Title: DNA polymerase delta subunit 3 (pold3) in Danio rerio

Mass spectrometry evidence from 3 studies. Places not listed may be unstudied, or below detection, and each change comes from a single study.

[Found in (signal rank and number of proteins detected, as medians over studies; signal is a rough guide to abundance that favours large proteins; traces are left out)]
  sperm — no. 2200 of 4700 (1 study)
  embryo — no. 3600 of 7700 (1 study)
  PAC2 cells — no. 4400 of 6400 (1 study)

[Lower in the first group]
  day 18 (early stationary phase) vs day 7 (mid-exponential phase) — zebrafish PAC2 embryonic cell line cultured cells — 2.5x (n=3)